## RNF185 (E3 ubiquitin-protein ligase RNF185), Gallus gallus

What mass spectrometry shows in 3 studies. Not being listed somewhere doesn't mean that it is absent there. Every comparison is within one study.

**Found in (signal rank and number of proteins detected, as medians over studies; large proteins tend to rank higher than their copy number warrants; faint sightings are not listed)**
bursa of Fabricius (Gallus gallus with Reticuloendotheliosis virus) — no. 3400 of 5600 (1 study)
DT40 cells — no. 4100 of 6100 (1 study)

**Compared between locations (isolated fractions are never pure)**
migrasomes (collagen) vs cell body [Gallus gallus embryo cells]: 2-fold lower (n=3)
migrasomes (trypsin) vs cell body [Gallus gallus embryo cells]: 2-fold lower (n=2)